PF3D7_0321600 ATP-dependent RNA helicase DDX42, putative in Plasmodium falciparum

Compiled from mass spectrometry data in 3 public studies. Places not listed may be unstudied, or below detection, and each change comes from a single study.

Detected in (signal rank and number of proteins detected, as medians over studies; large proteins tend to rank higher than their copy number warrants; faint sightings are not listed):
- cultured cells  rank 1800 of 3800 (2 studies, 1500 to 2100)
- gametocytes  rank 2100 of 4300 (1 study)
- asexual blood stage (Plasmodium falciparum with Homo sapiens)  rank 3400 of 5900 (1 study)